== Schizosaccharomyces pombe Probable arginine--tRNA ligase, cytoplasmic (mrs1) ==

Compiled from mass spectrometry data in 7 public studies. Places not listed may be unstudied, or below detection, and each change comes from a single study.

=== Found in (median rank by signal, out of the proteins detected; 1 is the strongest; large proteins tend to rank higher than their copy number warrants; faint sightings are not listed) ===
- cultured cells | rank 200 of 1800 (4 studies, 95 to 280)

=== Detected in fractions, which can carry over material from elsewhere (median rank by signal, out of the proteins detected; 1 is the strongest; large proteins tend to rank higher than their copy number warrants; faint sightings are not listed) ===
- cultured cells, culture medium | rank 520 of 2800 (1 study)

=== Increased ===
- phosphate starvation for 12 h vs phosphate-replete medium — culture medium of Schizosaccharomyces pombe cells grown in defined synthetic medium for 12 h — 1.6× (n=3)

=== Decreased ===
- phosphate-free medium for 4 h vs before starvation — Schizosaccharomyces pombe whole-cell lysates — 1.3×
- phosphate-free medium for 8 h vs before starvation — Schizosaccharomyces pombe whole-cell lysates — 1.8×
- phosphate-free medium for 12 h vs before starvation — Schizosaccharomyces pombe whole-cell lysates — 1.9×
- phosphate-free medium for 24 h vs before starvation — Schizosaccharomyces pombe whole-cell lysates — 2.2×

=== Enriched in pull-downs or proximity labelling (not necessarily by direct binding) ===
- Epe1-GFP pull-down vs untagged control — anti-GFP pull-downs from Schizosaccharomyces pombe cells — 2.4× (n=3)